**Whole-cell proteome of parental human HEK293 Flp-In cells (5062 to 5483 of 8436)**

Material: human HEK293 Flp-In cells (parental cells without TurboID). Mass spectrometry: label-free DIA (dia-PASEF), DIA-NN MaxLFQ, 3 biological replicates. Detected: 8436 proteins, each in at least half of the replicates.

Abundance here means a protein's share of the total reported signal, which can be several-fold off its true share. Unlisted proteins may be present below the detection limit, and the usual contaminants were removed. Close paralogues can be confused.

rank	symbol	name	share (ppm)	seen_in
5062	SH2D4A	SH2 domain-containing protein 4A	25	3/3
5063	ERGIC2	Endoplasmic reticulum-Golgi intermediate compartment protein 2	25	3/3
5064	SUDS3	Sin3 histone deacetylase corepressor complex component SDS3	25	3/3
5065	TBC1D22A	TBC1 domain family member 22A	25	3/3
5066	PUS7L	Pseudouridylate synthase PUS7L	25	3/3
5067	DENND6A	Protein DENND6A	25	3/3
5068	RPS6KB2	Ribosomal protein S6 kinase beta-2	25	3/3
5069	CBX2	Chromobox protein homolog 2	25	3/3
5070	CDKN2C	Cyclin-dependent kinase 4 inhibitor C	25	3/3
5071	THAP11	THAP domain-containing protein 11	25	3/3
5072	POGLUT1	Protein O-glucosyltransferase 1	25	3/3
5073	TRIP4	Activating signal cointegrator 1	25	3/3
5074	TTI2	TELO2-interacting protein 2	25	3/3
5075	RCC1L	RCC1-like G exchanging factor-like protein	25	3/3
5076	ITPR1	Inositol 1,4,5-trisphosphate-gated calcium channel ITPR1	25	3/3
5077	MLST8	Target of rapamycin complex subunit LST8	25	3/3
5078	RBM7	RNA-binding protein 7	25	3/3
5079	TSC2	Tuberin	25	3/3
5080	CC2D1B	Coiled-coil and C2 domain-containing protein 1B	25	3/3
5081	BLOC1S3	Biogenesis of lysosome-related organelles complex 1 subunit 3	25	3/3
5082	TIMMDC1	Complex I assembly factor TIMMDC1, mitochondrial	25	3/3
5083	STAT2	Signal transducer and activator of transcription 2	25	3/3
5084	CDS2	Phosphatidate cytidylyltransferase 2	25	3/3
5085	CADPS2	Calcium-dependent secretion activator 2	25	3/3
5086	COMMD7	COMM domain-containing protein 7	25	3/3
5087	ABAT	4-aminobutyrate aminotransferase, mitochondrial	25	3/3
5088	MAU2	MAU2 chromatid cohesion factor homolog	25	3/3
5089	RCOR3	REST corepressor 3	25	3/3
5090	CLCN7	H(+)/Cl(-) exchange transporter 7	25	3/3
5091	DXO	Decapping and exoribonuclease protein	25	3/3
5092	KCTD3	BTB/POZ domain-containing protein KCTD3	25	3/3
5093	GPATCH1	G patch domain-containing protein 1	25	3/3
5094	KAT8	Histone acetyltransferase KAT8	25	3/3
5095	AS3MT	Arsenite methyltransferase	25	3/3
5096	AHNAK2	Protein AHNAK2	25	3/3
5097	HOXC9	Homeobox protein Hox-C9	25	3/3
5098	MCM3AP	Germinal-center associated nuclear protein	25	3/3
5099	AGAP1	Arf-GAP with GTPase, ANK repeat and PH domain-containing protein 1	25	3/3
5100	CHTF18	Chromosome transmission fidelity protein 18 homolog	25	3/3
5101	HAUS7	HAUS augmin-like complex subunit 7	25	3/3
5102	RANBP10	Ran-binding protein 10	25	3/3
5103	PRR36	Proline-rich protein 36	25	3/3
5104	GDPGP1	GDP-D-glucose phosphorylase 1	25	3/3
5105	TRIOBP	TRIO and F-actin-binding protein	25	3/3
5106	IFT81	Intraflagellar transport protein 81 homolog	25	3/3
5107	RPGR	X-linked retinitis pigmentosa GTPase regulator	25	3/3
5108	DNAJB12	DnaJ homolog subfamily B member 12	25	3/3
5109	ENPP1	Ectonucleotide pyrophosphatase/phosphodiesterase family member 1	25	3/3
5110	INTS7	Integrator complex subunit 7	25	3/3
5111	SLC5A6	Sodium-dependent multivitamin transporter	25	3/3
5112	TOMM7	Mitochondrial import receptor subunit TOM7 homolog	25	3/3
5113	HOXB9	Homeobox protein Hox-B9	25	3/3
5114	RRP36	Ribosomal RNA processing protein 36 homolog	25	3/3
5115	DNAJC5	DnaJ homolog subfamily C member 5	25	3/3
5116	STXBP4	Syntaxin-binding protein 4	25	3/3
5117	DHRS3	Short-chain dehydrogenase/reductase 3	25	3/3
5118	C15orf39	Uncharacterized protein C15orf39	25	3/3
5119	NCKIPSD	NCK-interacting protein with SH3 domain	25	3/3
5120	HAUS1	HAUS augmin-like complex subunit 1	25	3/3
5121	NFKB2	Nuclear factor NF-kappa-B p100 subunit	25	3/3
5122	RPE	Ribulose-phosphate 3-epimerase	25	3/3
5123	CASP2	Caspase-2	25	3/3
5124	CLN5	Bis(monoacylglycero)phosphate synthase CLN5	25	3/3
5125	VHL	von Hippel-Lindau disease tumor suppressor	25	3/3
5126	UPP1	Uridine phosphorylase 1	25	3/3
5127	CTTNBP2	Cortactin-binding protein 2	25	3/3
5128	NDUFAF7	Protein arginine methyltransferase NDUFAF7, mitochondrial	25	3/3
5129	PRR3	Proline-rich protein 3	25	3/3
5130	NSMCE1	Non-structural maintenance of chromosomes element 1 homolog	25	3/3
5131	GM2A	Ganglioside GM2 activator	25	3/3
5132	FAM111B	Serine protease FAM111B	25	3/3
5133	FBXL20	F-box/LRR-repeat protein 20	25	3/3
5134	CREBBP	CREB-binding protein	25	3/3
5135	METTL17	Ribosome assembly protein METTL17, mitochondrial	25	3/3
5136	RRAS2	Ras-related protein R-Ras2	25	3/3
5137	FOXRED2	FAD-dependent oxidoreductase domain-containing protein 2	25	3/3
5138	SHCBP1	SHC SH2 domain-binding protein 1	25	3/3
5139	RDH10	Retinol dehydrogenase 10	25	3/3
5140	UQCC3	Ubiquinol-cytochrome-c reductase complex assembly factor 3	25	3/3
5141	MASTL	Serine/threonine-protein kinase greatwall	25	3/3
5142	JMY	Junction-mediating and -regulatory protein	25	3/3
5143	AMER1	APC membrane recruitment protein 1	25	3/3
5144	GLT8D1	Glycosyltransferase 8 domain-containing protein 1	25	3/3
5145	XPO6	Exportin-6	25	3/3
5146	ERCC1	DNA excision repair protein ERCC-1	25	3/3
5147	EXOC6B	Exocyst complex component 6B	24	3/3
5148	RAB8B	Ras-related protein Rab-8B	24	3/3
5149	COX18	Cytochrome c oxidase assembly protein COX18, mitochondrial	24	3/3
5150	TTC38	Tetratricopeptide repeat protein 38	24	3/3
5151	PIGG	GPI ethanolamine phosphate transferase 2, catalytic subunit	24	3/3
5152	RINT1	RAD50-interacting protein 1	24	3/3
5153	BAD	Bcl2-associated agonist of cell death	24	3/3
5154	KLHL11	Kelch-like protein 11	24	3/3
5155	DAAM1	Disheveled-associated activator of morphogenesis 1	24	3/3
5156	LENG1	Leukocyte receptor cluster member 1	24	3/3
5157	ATP2C1	Calcium-transporting ATPase type 2C member 1	24	3/3
5158	MCM10	Protein MCM10 homolog	24	3/3
5159	MYCBP2	E3 ubiquitin-protein ligase MYCBP2	24	3/3
5160	FBXO4	F-box only protein 4	24	3/3
5161	BTRC	F-box/WD repeat-containing protein 1A	24	3/3
5162	FBXO30	F-box only protein 30	24	3/3
5163	POLR1F	DNA-directed RNA polymerase I subunit RPA43	24	3/3
5164	GPM6A	Neuronal membrane glycoprotein M6-a	24	3/3
5165	BECN1	Beclin-1	24	3/3
5166	COX11	Cytochrome c oxidase assembly protein COX11, mitochondrial	24	3/3
5167	TSEN15	tRNA-splicing endonuclease subunit Sen15	24	3/3
5168	C19orf53	Leydig cell tumor 10 kDa protein homolog	24	3/3
5169	TWNK	Twinkle mtDNA helicase	24	3/3
5170	KDM4B	Lysine-specific demethylase 4B	24	3/3
5171	MED12	Mediator of RNA polymerase II transcription subunit 12	24	3/3
5172	RBIS	Ribosomal biogenesis factor	24	3/3
5173	MRS2	Magnesium transporter MRS2 homolog, mitochondrial	24	3/3
5174	SLMAP	Sarcolemmal membrane-associated protein	24	3/3
5175	HPCAL1	Hippocalcin-like protein 1	24	3/3
5176	VTI1B	Vesicle transport through interaction with t-SNAREs homolog 1B	24	3/3
5177	NKTR	NK-tumor recognition protein	24	3/3
5178	ZNF536	Zinc finger protein 536	24	3/3
5179	INSR	Insulin receptor	24	3/3
5180	MNX1	Motor neuron and pancreas homeobox protein 1	24	3/3
5181	UNK	RING finger protein unkempt homolog	24	3/3
5182	CCDC117	Coiled-coil domain-containing protein 117	24	3/3
5183	SSX2IP	Afadin- and alpha-actinin-binding protein	24	3/3
5184	LETMD1	LETM1 domain-containing protein 1	24	3/3
5185	SH3PXD2B	SH3 and PX domain-containing protein 2B	24	3/3
5186	COMMD5	COMM domain-containing protein 5	24	3/3
5187	TMOD2	Tropomodulin-2	24	3/3
5188	ARID4B	AT-rich interactive domain-containing protein 4B	24	3/3
5189	GTF2A2	Transcription initiation factor IIA subunit 2	24	3/3
5190	PHRF1	PHD and RING finger domain-containing protein 1	24	3/3
5191	MTX3	Metaxin-3	24	3/3
5192	CALCOCO1	Calcium-binding and coiled-coil domain-containing protein 1	24	3/3
5193	DESI1	Desumoylating isopeptidase 1	24	3/3
5194	RB1CC1	RB1-inducible coiled-coil protein 1	24	3/3
5195	NMNAT1	Nicotinamide/nicotinic acid mononucleotide adenylyltransferase 1	24	3/3
5196	ABTB2	Ankyrin repeat and BTB/POZ domain-containing protein 2	24	3/3
5197	EPHA3	Ephrin type-A receptor 3	24	3/3
5198	JUNB	Transcription factor JunB	24	3/3
5199	ERICH5	Glutamate-rich protein 5	24	3/3
5200	REL	Proto-oncogene c-Rel	24	3/3
5201	NUBPL	Iron-sulfur cluster transfer protein NUBPL	24	3/3
5202	NADK	NAD kinase	24	3/3
5203	MAP4K4	Mitogen-activated protein kinase kinase kinase kinase 4	24	3/3
5204	GPCPD1	Glycerophosphocholine phosphodiesterase GPCPD1	24	3/3
5205	MAP3K2	Mitogen-activated protein kinase kinase kinase 2	24	3/3
5206	COX20	Cytochrome c oxidase assembly protein COX20, mitochondrial	24	3/3
5207	STK38	Serine/threonine-protein kinase 38	24	3/3
5208	CYB5R4	Cytochrome b5 reductase 4	24	3/3
5209	RALB	Ras-related protein Ral-B	24	3/3
5210	GNPDA2	Glucosamine-6-phosphate deaminase 2	24	3/3
5211	SYVN1	E3 ubiquitin-protein ligase synoviolin	24	3/3
5212	TCEAL1	Transcription elongation factor A protein-like 1	24	3/3
5213	ZBTB10	Zinc finger and BTB domain-containing protein 10	24	3/3
5214	NBEA	Neurobeachin	24	3/3
5215	TMEM147	BOS complex subunit TMEM147	24	3/3
5216	DDX31	ATP-dependent DNA helicase DDX31	24	3/3
5217	RETSAT	All-trans-retinol 13,14-reductase	24	3/3
5218	EMB	Embigin	24	3/3
5219	KLHL26	Kelch-like protein 26	24	3/3
5220	FARP2	FERM, ARHGEF and pleckstrin domain-containing protein 2	24	3/3
5221	OCIAD2	OCIA domain-containing protein 2	24	3/3
5222	POP4	Ribonuclease P protein subunit p29	24	3/3
5223	PRORP	Mitochondrial ribonuclease P catalytic subunit	24	3/3
5224	MAPK12	Mitogen-activated protein kinase 12	24	3/3
5225	AHR	Aryl hydrocarbon receptor	24	3/3
5226	PCGF5	Polycomb group RING finger protein 5	24	3/3
5227	ASTE1	Single-strand DNA endonuclease ASTE1	24	3/3
5228	SPATS2	Spermatogenesis-associated serine-rich protein 2	24	3/3
5229	CIZ1	Cip1-interacting zinc finger protein	24	3/3
5230	RAPGEF1	Rap guanine nucleotide exchange factor 1	24	3/3
5231	TENT4B	Terminal nucleotidyltransferase 4B	23	3/3
5232	SKA2	Spindle and kinetochore-associated protein 2	23	3/3
5233	H6PD	GDH/6PGL endoplasmic bifunctional protein	23	3/3
5234	PCF11	Pre-mRNA cleavage complex 2 protein Pcf11	23	3/3
5235	NAGA	Alpha-N-acetylgalactosaminidase	23	3/3
5236	INO80	Chromatin-remodeling ATPase INO80	23	3/3
5237	NCK2	Cytoplasmic protein NCK2	23	3/3
5238	SLIT2	Slit homolog 2 protein	23	3/3
5239	IQCB1	IQ calmodulin-binding motif-containing protein 1	23	3/3
5240	MT-CO1	Cytochrome c oxidase subunit 1	23	3/3
5241	UBAP1	Ubiquitin-associated protein 1	23	3/3
5242	CALCOCO2	Calcium-binding and coiled-coil domain-containing protein 2	23	3/3
5243	OMA1	Metalloendopeptidase OMA1, mitochondrial	23	3/3
5244	RPIA	Ribose-5-phosphate isomerase	23	3/3
5245	CHPT1	Cholinephosphotransferase 1	23	3/3
5246	PRMT6	Protein arginine N-methyltransferase 6	23	3/3
5247	COQ7	NADPH-dependent 3-demethoxyubiquinone 3-hydroxylase, mitochondrial	23	3/3
5248	POMGNT2	Protein O-linked-mannose beta-1,4-N-acetylglucosaminyltransferase 2	23	3/3
5249	EXO1	Exonuclease 1	23	3/3
5250	TMEM160	Transmembrane protein 160	23	3/3
5251	BBS4	BBSome complex member BBS4	23	3/3
5252	CHM	Rab proteins geranylgeranyltransferase component A 1	23	3/3
5253	SRGAP2	SLIT-ROBO Rho GTPase-activating protein 2	23	3/3
5254	YIPF3	Protein YIPF3	23	3/3
5255	RAD51	DNA repair protein RAD51 homolog 1	23	3/3
5256	TBC1D17	TBC1 domain family member 17	23	3/3
5257	PRR14	Proline-rich protein 14	23	3/3
5258	DLG3	Disks large homolog 3	23	3/3
5259	NXT1	NTF2-related export protein 1	23	3/3
5260	SLC7A6OS	Probable RNA polymerase II nuclear localization protein SLC7A6OS	23	3/3
5261	TRIO	Triple functional domain protein	23	3/3
5262	CPT1A	Carnitine O-palmitoyltransferase 1, liver isoform	23	3/3
5263	CRTC2	CREB-regulated transcription coactivator 2	23	3/3
5264	ARHGAP8	Rho GTPase-activating protein 8	23	3/3
5265	PIKFYVE	1-phosphatidylinositol 3-phosphate 5-kinase	23	3/3
5266	POLR3K	DNA-directed RNA polymerase III subunit RPC10	23	3/3
5267	SETD2	Histone-lysine N-methyltransferase SETD2	23	3/3
5268	TANC2	Protein TANC2	23	3/3
5269	LSM11	U7 snRNA-associated Sm-like protein LSm11	23	3/3
5270	SMYD2	N-lysine methyltransferase SMYD2	23	3/3
5271	FAM168A	Protein FAM168A	23	3/3
5272	SLC16A10	Monocarboxylate transporter 10	23	3/3
5273	TAF6	Transcription initiation factor TFIID subunit 6	23	3/3
5274	NEMP1	Nuclear envelope integral membrane protein 1	23	3/3
5275	IER5	Immediate early response gene 5 protein	23	3/3
5276	ATRAID	All-trans retinoic acid-induced differentiation factor	23	3/3
5277	EYA3	Protein phosphatase EYA3	23	3/3
5278	DHDDS	Dehydrodolichyl diphosphate synthase complex subunit DHDDS	23	3/3
5279	TFAP4	Transcription factor AP-4	23	3/3
5280	MCUR1	Mitochondrial calcium uniporter regulator 1	23	3/3
5281	CLU	Clusterin	23	3/3
5282	MTG1	Mitochondrial ribosome-associated GTPase 1	23	3/3
5283	TRIM11	E3 ubiquitin-protein ligase TRIM11	23	3/3
5284	BRPF3	Bromodomain and PHD finger-containing protein 3	23	3/3
5285	NBDY	Negative regulator of P-body association	23	3/3
5286	DEPDC1B	DEP domain-containing protein 1B	23	3/3
5287	STK38L	Serine/threonine-protein kinase 38-like	23	3/3
5288	L1RE1	LINE-1 retrotransposable element ORF1 protein	23	3/3
5289	FTH1	Ferritin heavy chain	23	3/3
5290	POC5	Centrosomal protein POC5	23	3/3
5291	CMIP	C-Maf-inducing protein	23	3/3
5292	CCDC59	Thyroid transcription factor 1-associated protein 26	23	3/3
5293	CREG1	Protein CREG1	23	3/3
5294	TUBGCP6	Gamma-tubulin complex component 6	23	3/3
5295	C7orf25	UPF0415 protein C7orf25	23	3/3
5296	PACS1	Phosphofurin acidic cluster sorting protein 1	23	3/3
5297	SPECC1L	Cytospin-A	23	3/3
5298	ROBO1	Roundabout homolog 1	23	3/3
5299	PIP5K1A	Phosphatidylinositol 4-phosphate 5-kinase type-1 alpha	23	3/3
5300	CERS1	Ceramide synthase 1	23	3/3
5301	PSRC1	Proline/serine-rich coiled-coil protein 1	23	3/3
5302	USP34	Ubiquitin carboxyl-terminal hydrolase 34	23	3/3
5303	TMEM41A	Transmembrane protein 41A	23	3/3
5304	DPF1	Zinc finger protein neuro-d4	23	3/3
5305	TTC17	Tetratricopeptide repeat protein 17	23	3/3
5306	PHACTR4	Phosphatase and actin regulator 4	23	3/3
5307	STX16	Syntaxin-16	23	3/3
5308	VPS11	Vacuolar protein sorting-associated protein 11 homolog	23	3/3
5309	SCAPER	S phase cyclin A-associated protein in the endoplasmic reticulum	23	3/3
5310	EDEM3	ER degradation-enhancing alpha-mannosidase-like protein 3	23	3/3
5311	MPDZ	Multiple PDZ domain protein	23	3/3
5312	DMD	Dystrophin	23	3/3
5313	RFTN1	Raftlin	23	3/3
5314	SCNM1	Sodium channel modifier 1	23	3/3
5315	KATNAL1	Katanin p60 ATPase-containing subunit A-like 1	23	3/3
5316	NKAP	NF-kappa-B-activating protein	23	3/3
5317	CDC6	Cell division control protein 6 homolog	23	3/3
5318	CTNNA2	Catenin alpha-2	23	3/3
5319	L3HYPDH	Trans-3-hydroxy-L-proline dehydratase	23	3/3
5320	SLC5A3	Sodium/myo-inositol cotransporter	23	3/3
5321	EIF4ENIF1	Eukaryotic translation initiation factor 4E transporter	23	3/3
5322	TRMT10A	tRNA methyltransferase 10 homolog A	23	3/3
5323	CDK16	Cyclin-dependent kinase 16	23	3/3
5324	RAB3A	Ras-related protein Rab-3A	22	3/3
5325	RXRB	Retinoic acid receptor RXR-beta	22	3/3
5326	SIKE1	Suppressor of IKBKE 1	22	3/3
5327	CHCHD5	Coiled-coil-helix-coiled-coil-helix domain-containing protein 5	22	3/3
5328	EHHADH	Peroxisomal bifunctional enzyme	22	3/3
5329	B3GLCT	Beta-1,3-glucosyltransferase	22	3/3
5330	SMIM8	Small integral membrane protein 8	22	3/3
5331	CEP76	Centrosomal protein of 76 kDa	22	3/3
5332	MIER3	Mesoderm induction early response protein 3	22	3/3
5333	POMP	Proteasome maturation protein	22	3/3
5334	MSRA	Mitochondrial peptide methionine sulfoxide reductase	22	3/3
5335	SALL2	Sal-like protein 2	22	3/3
5336	GTF2H4	General transcription factor IIH subunit 4	22	3/3
5337	NBAS	NBAS subunit of NRZ tethering complex	22	3/3
5338	CTDSP1	Carboxy-terminal domain RNA polymerase II polypeptide A small phosphatase 1	22	3/3
5339	INIP	SOSS complex subunit C	22	3/3
5340	MCRIP2	MAPK regulated corepressor interacting protein 2	22	3/3
5341	CLN6	Ceroid-lipofuscinosis neuronal protein 6	22	3/3
5342	RPF1	Ribosome production factor 1	22	3/3
5343	GFOD2	Glucose-fructose oxidoreductase domain-containing protein 2	22	3/3
5344	SPICE1	Spindle and centriole-associated protein 1	22	3/3
5345	SNX7	Sorting nexin-7	22	3/3
5346	TMED3	Transmembrane emp24 domain-containing protein 3	22	3/3
5347	ANO6	Anoctamin-6	22	3/3
5348	COMMD10	COMM domain-containing protein 10	22	3/3
5349	STAG1	Cohesin subunit SA-1	22	3/3
5350	STK10	Serine/threonine-protein kinase 10	22	3/3
5351	HSP90AA4P	Putative heat shock protein HSP 90-alpha A4	22	3/3
5352	EEF1AKMT2	EEF1A lysine methyltransferase 2	22	3/3
5353	LIN7A	Protein lin-7 homolog A	22	3/3
5354	PIK3R2	Phosphatidylinositol 3-kinase regulatory subunit beta	22	3/3
5355	ARB2A	Cotranscriptional regulator ARB2A	22	3/3
5356	RAD54L2	Helicase ARIP4	22	3/3
5357	FBXO11	F-box only protein 11	22	3/3
5358	NDUFAF5	Arginine-hydroxylase NDUFAF5, mitochondrial	22	3/3
5359	BORCS7	BLOC-1-related complex subunit 7	22	3/3
5360	RAP1GAP	Rap1 GTPase-activating protein 1	22	3/3
5361	RALBP1	RalA-binding protein 1	22	3/3
5362	ZNF292	Zinc finger protein 292	22	3/3
5363	ARHGAP5	Rho GTPase-activating protein 5	22	3/3
5364	HAUS2	HAUS augmin-like complex subunit 2	22	3/3
5365	BPHL	Serine hydrolase BPHL	22	3/3
5366	STYX	Serine/threonine/tyrosine-interacting protein	22	3/3
5367	TAX1BP1	Tax1-binding protein 1	22	3/3
5368	BCL10	B-cell lymphoma/leukemia 10	22	3/3
5369	MTMR14	Phosphatidylinositol-3,5-bisphosphate 3-phosphatase MTMR14	22	3/3
5370	SYNJ1	Synaptojanin-1	22	3/3
5371	PPP6R2	Serine/threonine-protein phosphatase 6 regulatory subunit 2	22	3/3
5372	KDM8	Bifunctional peptidase and arginyl-hydroxylase JMJD5	22	3/3
5373	MSL1	Male-specific lethal 1 homolog	22	3/3
5374	TOM1L1	TOM1-like protein 1	22	3/3
5375	DNMBP	Dynamin-binding protein	22	3/3
5376	HROB	Homologous recombination OB-fold protein	22	3/3
5377	PTPRK	Receptor-type tyrosine-protein phosphatase kappa	22	3/3
5378	CNTN1	Contactin-1	22	3/3
5379	HEATR5A	HEAT repeat-containing protein 5A	22	3/3
5380	SPG7	Mitochondrial inner membrane m-AAA protease component paraplegin	22	3/3
5381	ZNF609	Zinc finger protein 609	22	3/3
5382	SLC25A17	Peroxisomal membrane protein PMP34	22	3/3
5383	FAM184A	Protein FAM184A	22	3/3
5384	ASXL1	Polycomb group protein ASXL1	22	3/3
5385	WDR89	WD repeat-containing protein 89	22	3/3
5386	MGAT1	Alpha-1,3-mannosyl-glycoprotein 2-beta-N-acetylglucosaminyltransferase	22	3/3
5387	ARHGAP18	Rho GTPase-activating protein 18	22	3/3
5388	PPP4R3B	Serine/threonine-protein phosphatase 4 regulatory subunit 3B	22	3/3
5389	IFI30	Gamma-interferon-inducible lysosomal thiol reductase	22	3/3
5390	GALK2	N-acetylgalactosamine kinase	22	3/3
5391	ARMC10	Armadillo repeat-containing protein 10	22	3/3
5392	CLASRP	CLK4-associating serine/arginine rich protein	22	3/3
5393	RAP2B	Ras-related protein Rap-2b	22	3/3
5394	RAP1A	Ras-related protein Rap-1A	22	3/3
5395	CAMKK2	Calcium/calmodulin-dependent protein kinase kinase 2	22	3/3
5396	GUSB	Beta-glucuronidase	22	3/3
5397	ABCA2	ATP-binding cassette sub-family A member 2	22	2/3
5398	UCK1	Uridine-cytidine kinase 1	22	3/3
5399	WBP4	WW domain-binding protein 4	22	3/3
5400	NRP1	Neuropilin-1	22	3/3
5401	ATG2A	Autophagy-related protein 2 homolog A	22	3/3
5402	FADS2	Acyl-CoA 6-desaturase	22	3/3
5403	ZC3H7A	Zinc finger CCCH domain-containing protein 7A	22	3/3
5404	CHST14	Carbohydrate sulfotransferase 14	22	3/3
5405	ZFYVE21	Zinc finger FYVE domain-containing protein 21	22	3/3
5406	NMT2	Glycylpeptide N-tetradecanoyltransferase 2	22	3/3
5407	FAM53C	Protein FAM53C	22	3/3
5408	ZNF689	Zinc finger protein 689	22	3/3
5409	GCSH	Glycine cleavage system H protein, mitochondrial	22	3/3
5410	MYO5C	Unconventional myosin-Vc	22	3/3
5411	NFXL1	NF-X1-type zinc finger protein NFXL1	22	3/3
5412	ATP5MJ	ATP synthase F(0) complex subunit j, mitochondrial	22	3/3
5413	DENND4C	DENN domain-containing protein 4C	22	3/3
5414	PPP3CC	Serine/threonine-protein phosphatase 2B catalytic subunit gamma isoform	22	3/3
5415	ARHGAP10	Rho GTPase-activating protein 10	22	3/3
5416	TIMM10B	Mitochondrial import inner membrane translocase subunit Tim10 B	22	3/3
5417	ITPKC	Inositol-trisphosphate 3-kinase C	22	3/3
5418	PKN3	Serine/threonine-protein kinase N3	22	3/3
5419	NSMCE2	E3 SUMO-protein ligase NSE2	22	3/3
5420	MED14	Mediator of RNA polymerase II transcription subunit 14	22	3/3
5421	LIMS1	LIM and senescent cell antigen-like-containing domain protein 1	22	3/3
5422	Q6ZSR9	Uncharacterized protein FLJ45252	22	3/3
5423	MTFR1L	Mitochondrial fission regulator 1-like	22	3/3
5424	ADGRL2	Adhesion G protein-coupled receptor L2	22	3/3
5425	DIS3L2	DIS3-like exonuclease 2	22	3/3
5426	KIAA1217	Sickle tail protein homolog	22	3/3
5427	SMYD3	Histone-lysine N-methyltransferase SMYD3	22	3/3
5428	YOD1	Ubiquitin thioesterase OTU1	22	3/3
5429	ATP13A3	Polyamine-transporting ATPase 13A3	22	3/3
5430	NDST1	Bifunctional heparan sulfate N-deacetylase/N-sulfotransferase 1	22	3/3
5431	BRD7	Bromodomain-containing protein 7	22	3/3
5432	NID1	Nidogen-1	21	3/3
5433	DPY19L1	Protein C-mannosyl-transferase DPY19L1	21	3/3
5434	SLC25A33	Solute carrier family 25 member 33	21	3/3
5435	CTU1	Cytoplasmic tRNA 2-thiolation protein 1	21	3/3
5436	SDHD	Succinate dehydrogenase [ubiquinone] cytochrome b small subunit, mitochondrial	21	3/3
5437	WDR54	WD repeat-containing protein 54	21	3/3
5438	INTS5	Integrator complex subunit 5	21	3/3
5439	DPH6	Diphthine--ammonia ligase	21	3/3
5440	RPP21	Ribonuclease P protein subunit p21	21	3/3
5441	ZNF512	Zinc finger protein 512	21	3/3
5442	LZTS2	Leucine zipper putative tumor suppressor 2	21	3/3
5443	ILRUN	Protein ILRUN	21	3/3
5444	FAM83D	Protein FAM83D	21	3/3
5445	CENPI	Centromere protein I	21	3/3
5446	MMACHC	Cyanocobalamin reductase / alkylcobalamin dealkylase	21	3/3
5447	RNF169	E3 ubiquitin-protein ligase RNF169	21	3/3
5448	TMEM68	DGAT1/2-independent enzyme synthesizing storage lipids	21	3/3
5449	HSD17B8	(3R)-3-hydroxyacyl-CoA dehydrogenase	21	3/3
5450	ROR1	Inactive tyrosine-protein kinase transmembrane receptor ROR1	21	3/3
5451	IAH1	Isoamyl acetate-hydrolyzing esterase 1 homolog	21	3/3
5452	MFSD10	Major facilitator superfamily domain-containing protein 10	21	3/3
5453	AGPAT4	1-acyl-sn-glycerol-3-phosphate acyltransferase delta	21	3/3
5454	TMEM223	Transmembrane protein 223	21	3/3
5455	SHC1	SHC-transforming protein 1	21	3/3
5456	FPGS	Folylpolyglutamate synthase, mitochondrial	21	3/3
5457	THUMPD2	U6 snRNA (guanine-N(2))-methyltransferase THUMPD2	21	3/3
5458	TM9SF1	Transmembrane 9 superfamily member 1	21	3/3
5459	BBS2	BBSome complex member BBS2	21	3/3
5460	B3GALT6	Beta-1,3-galactosyltransferase 6	21	3/3
5461	SLC38A2	Sodium-coupled neutral amino acid symporter 2	21	3/3
5462	AVEN	Cell death regulator Aven	21	3/3
5463	WDTC1	WD and tetratricopeptide repeats protein 1	21	3/3
5464	MEAK7	MTOR-associated protein MEAK7	21	3/3
5465	MYO9A	Unconventional myosin-IXa	21	3/3
5466	CCDC71L	Coiled-coil domain-containing protein 71L	21	3/3
5467	MSRB3	Methionine-R-sulfoxide reductase B3	21	3/3
5468	PLEKHA1	Pleckstrin homology domain-containing family A member 1	21	3/3
5469	ADAMTS1	A disintegrin and metalloproteinase with thrombospondin motifs 1	21	3/3
5470	LARP6	La-related protein 6	21	3/3
5471	DIP2A	Disco-interacting protein 2 homolog A	21	3/3
5472	UNC13B	Protein unc-13 homolog B	21	3/3
5473	DMAC2L	ATP synthase subunit s, mitochondrial	21	3/3
5474	PPP1R12C	Protein phosphatase 1 regulatory subunit 12C	21	3/3
5475	ENPEP	Glutamyl aminopeptidase	21	3/3
5476	TNFRSF10B	Tumor necrosis factor receptor superfamily member 10B	21	3/3
5477	WDR76	WD repeat-containing protein 76	21	3/3
5478	HMGN4	High mobility group nucleosome-binding domain-containing protein 4	21	3/3
5479	MB21D2	Nucleotidyltransferase MB21D2	21	3/3
5480	RICTOR	Rapamycin-insensitive companion of mTOR	21	3/3
5481	IFT57	Intraflagellar transport protein 57 homolog	21	3/3
5482	BOD1	Biorientation of chromosomes in cell division protein 1	21	3/3
5483	CEP97	Centrosomal protein of 97 kDa	21	3/3